== Mus musculus Plod1 (Procollagen-lysine,2-oxoglutarate 5-dioxygenase 1) (entries 1 to 162 of 324) ==

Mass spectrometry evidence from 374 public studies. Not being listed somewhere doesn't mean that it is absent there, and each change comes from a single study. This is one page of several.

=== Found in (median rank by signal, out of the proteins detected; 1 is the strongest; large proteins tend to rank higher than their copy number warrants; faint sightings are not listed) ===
lymph node fibroblastic reticular cells  #180 of 2800 (1 study)
pericytes  #250 of 5000 (1 study)
NCU10K cells  #370 of 3600 (1 study)
lung fibroblasts  #530 of 7100 (1 study)
pulmonary artery smooth muscle cells  #320 of 2200 (1 study)
3T3-L1 adipocytes  #420 of 3000 (1 study)
skin fibroblasts  #700 of 5400 (1 study)
TtT/GF cells  #440 of 2000 (1 study)
forepaw  #620 of 3500 (1 study)
amniotic fluid  #240 of 530 (1 study)
cerebrospinal fluid  #360 of 1100 (7 studies, 200 to 500)
cortical astrocytes  #890 of 6500 (1 study)
Neuro-2a cells  #890 of 5200 (4 studies, 720 to 960)
liver endothelial cells  #790 of 4100 (1 study)
tear fluid  #450 of 1300 (2 studies, 380 to 520)
embryo head  #1100 of 7400 (1 study)
embryonic fibroblasts  #940 of 5500 (23 studies, middle half 640 to 1600)
calvarial osteoblasts  #880 of 4800 (1 study)
GT1-7 cells  #780 of 3700 (1 study)
tenocytes  #1000 of 6200 (1 study)
J774A.1 cells  #1000 of 5900 (1 study)
BV-2 cells  #1100 of 6200 (3 studies, 820 to 2700)
Y1 cells  #790 of 3400 (1 study)
spinal cord neural stem cells  #1000 of 5400 (1 study)
cardiac outflow tract  #1200 of 6200 (1 study)
ascites  #580 of 1500 (2 studies, 540 to 610)
blood plasma  #470 of 950 (6 studies, 360 to 590)
N9 microglia  #1200 of 6300 (1 study)
tendon  #860 of 3000 (2 studies, 300 to 1400)
gonadal adipose tissue  #1300 of 6400 (1 study)
NIH-3T3 cells  #1100 of 4900 (7 studies, 640 to 2500)
C2C12 cells  #1300 of 6100 (2 studies, 1200 to 1400)
EpH4 cells  #720 of 1800 (1 study)
pancreas  #1500 of 7900 (1 study)
LLC cells  #1300 of 5500 (1 study)
RAW264.7 cells  #1300 of 5100 (4 studies, 650 to 1500)
back skin  #1100 of 3600 (1 study)
E0771 cells  #1400 of 6000 (1 study)
subcutaneous adipose tissue  #1400 of 6200 (2 studies, 1000 to 1800)
blood serum  #570 of 950 (2 studies, 480 to 650)
cochlea  #770 of 1500 (1 study)
visceral adipose tissue  #1600 of 6300 (2 studies, 880 to 2300)
heart left ventricle  #1500 of 5000 (3 studies, 1400 to 2800)
bone marrow-derived macrophages  #1600 of 5600 (10 studies, middle half 1400 to 2400)
spinal cord stem cell cultures  #1900 of 7700 (1 study)
NSC-34 cells  #1700 of 6300 (1 study)
somites  #1900 of 7500 (1 study)
glomeruli  #2200 of 9700 (1 study)
adipose tissue  #1800 of 6500 (1 study)
CLU177 cells  #1500 of 4100 (1 study)
cardiomyocytes  #1800 of 5800 (2 studies)
podocytes  #1800 of 5500 (2 studies, 1100 to 2400)
blood myeloid cells  #1800 of 6000 (1 study)
cultured microglia  #2000 of 7000 (1 study)
CGR8 cells  #1900 of 6000 (1 study)
posterior presomitic mesoderm  #2100 of 7400 (1 study)
diaphragm  #1900 of 6100 (1 study)
anterior presomitic mesoderm  #2100 of 7500 (1 study)
spermatocytes  #2000 of 7000 (1 study)
MEF cells  #1800 of 5100 (1 study)
pancreatic cancer cells  #2100 of 7100 (1 study)
CD8+ T cells  #2200 of 7700 (3 studies, 1000 to 4400)
C2C12 myotubes  #1600 of 3800 (3 studies, 1200 to 2200)
thoracic aorta  #2300 of 7900 (1 study)
skin  #1400 of 2700 (3 studies, 810 to 2800)
lung tumor  #1900 of 5000 (2 studies, 1600 to 2200)
liver sinusoidal endothelial cells  #2100 of 6500 (1 study)
fibroblasts  #1900 of 4800 (1 study)
ovary  #2300 of 6900 (2 studies, 1600 to 2900)
pancreatic epithelial cells  #2000 of 5400 (1 study)
gonadal white adipocytes  #2400 of 7600 (1 study)
pluripotent stem cells  #2300 of 7000 (1 study)
liver-recruited macrophages  #1900 of 4600 (1 study)
MPC3 cells  #1400 of 2500 (1 study)
preosteoclasts  #2100 of 5600 (1 study)
primary myoblasts  #2000 of 5000 (2 studies, 1500 to 2400)
epididymal white adipose tissue  #2100 of 5500 (4 studies, 1800 to 3700)
immortalized macrophages  #2000 of 4900 (1 study)
RAW264.7 cells (Mus musculus with Streptococcus suis)  #1500 of 2800 (1 study)
retinal progenitor cells  #2000 of 4700 (1 study)
mIMCD-3 cells  #2000 of 5100 (2 studies, 2000 to 2100)
synovial fluid  #1300 of 2000 (1 study)
bEnd.3 cells  #2100 of 5300 (2 studies, 1600 to 2600)
stomach  #2500 of 7700 (3 studies, 2500 to 4600)
left atrium  #2100 of 5300 (2 studies, 2000 to 2200)
macrophages  #2200 of 5500 (2 studies, 1700 to 2700)
hematopoietic progenitor cells  #2400 of 6600 (1 study)
IMG microglial cells  #2600 of 7700 (2 studies, 2400 to 2800)
abscess interface (Mus musculus with Staphylococcus aureus)  #1400 of 2200 (1 study)
urine  #1300 of 2000 (1 study)
skeletal muscle  #2100 of 5100 (4 studies, 1300 to 2500)
sciatic nerve  #2500 of 6700 (4 studies, 690 to 3400)
Pfa1 embryonic fibroblasts  #1600 of 2800 (1 study)
Ba/F3 cells  #2200 of 5300 (2 studies, 1100 to 3300)
gastruloids  #2200 of 5000 (1 study)
MH22a cells  #2500 of 6300 (1 study)
MutuDC cells  #2500 of 6400 (1 study)
mesangial cells  #1800 of 3500 (1 study)
small intestine  #2600 of 6900 (1 study)
large intestine  #2700 of 7300 (1 study)
kidney medullary cells  #2000 of 4200 (1 study)
lung  #2500 of 6300 (15 studies, middle half 2000 to 3100)
cardiac endothelial cells  #1500 of 2100 (1 study)
heart  #2200 of 4700 (16 studies, middle half 1500 to 2900)
glomerular endothelial cells  #2000 of 4000 (1 study)
saliva  #1700 of 2700 (1 study)
splenic red pulp macrophages  #2600 of 6400 (1 study)
subcutaneous white adipose tissue  #2500 of 6100 (3 studies, 1100 to 3700)
right atrium  #2400 of 5500 (2 studies)
AML12 cells  #2400 of 5600 (2 studies, 2000 to 2800)
Hoxb8-derived macrophages  #2400 of 5100 (2 studies, 2300 to 2400)
astrocytes  #2700 of 6800 (2 studies, 1900 to 3500)
kidney  #2700 of 6800 (5 studies, 1900 to 4400)
glomerulus  #2400 of 5100 (2 studies)
kidney glomerulus  #3100 of 8800 (1 study)
granulosa cells  #1900 of 3200 (1 study)
alveolar type 2 cells  #2100 of 3700 (1 study)
bone marrow neutrophils  #2200 of 4100 (2 studies, 1900 to 2500)
embryonic stem cells  #2500 of 5300 (18 studies, middle half 1900 to 3000)
spermatogonia  #2600 of 5900 (2 studies, 2400 to 2800)
aorta  #2300 of 4400 (3 studies, 2100 to 2500)
mini-oocytes  #2700 of 6000 (1 study)
lens  #1900 of 3100 (2 studies, 1800 to 2000)
neural stem cells  #2200 of 4000 (3 studies, 580 to 4200)
hepatoma cells  #3300 of 8600 (1 study)
forebrain  #3100 of 7600 (1 study)
left ventricle  #2500 of 4900 (3 studies, 2400 to 3200)
right ventricle  #2500 of 4900 (2 studies)
Pfa1 cells  #2300 of 4100 (1 study)
B16-F10 cells  #3100 of 7400 (1 study)
testis  #3500 of 8900 (2 studies, 3400 to 3500)
peritoneal macrophages  #3000 of 6800 (1 study)
paw skin  #3100 of 6900 (2 studies, 2600 to 3600)
reprogrammed hepatocytes  #2300 of 3800 (1 study)
immortalized bone marrow-derived macrophages  #2700 of 5100 (3 studies, 680 to 3200)
brown adipose tissue  #3000 of 6000 (4 studies, 1200 to 4100)
fetal liver HSPCs  #2300 of 3800 (1 study)
pancreatic islets  #3200 of 7200 (4 studies, 2800 to 3900)
Hepa 1-6 cells  #3400 of 7800 (1 study)
BMA3.1A7 cells  #2900 of 5500 (1 study)
muscle-tendon junction  #2300 of 3400 (1 study)
osteoclasts  #2300 of 3500 (1 study)
bone marrow  #3400 of 7600 (2 studies, 1600 to 5300)
nucleus pulposus  #2600 of 4300 (1 study)
iKras PDAC cells  #2900 of 5100 (1 study)
microglia  #3100 of 6000 (9 studies, middle half 2600 to 3200)
head  #3100 of 5800 (1 study)
spinal cord macrophages  #3700 of 8400 (1 study)
calvaria  #2700 of 4600 (1 study)
embryo  #3100 of 5700 (1 study)
LM3 cells  #3100 of 5800 (1 study)
liver  #3200 of 6000 (32 studies, middle half 2400 to 3600)
quadriceps muscle  #2600 of 4000 (1 study)
small cell lung cancer cells  #3100 of 5700 (1 study)
soleus muscle  #2900 of 4900 (2 studies, 2800 to 2900)
colon  #3900 of 8800 (3 studies, 3900 to 4900)
AML cells  #3100 of 5600 (1 study)
alveolar macrophages  #2700 of 4000 (1 study)
neuroblastoma tumor  #3900 of 8200 (2 studies, 2700 to 5000)
cancer-associated fibroblasts  #3300 of 5500 (1 study)
brain endothelial cells  #3500 of 6400 (2 studies, 2500 to 4500)
full-grown oocytes  #2900 of 4200 (1 study)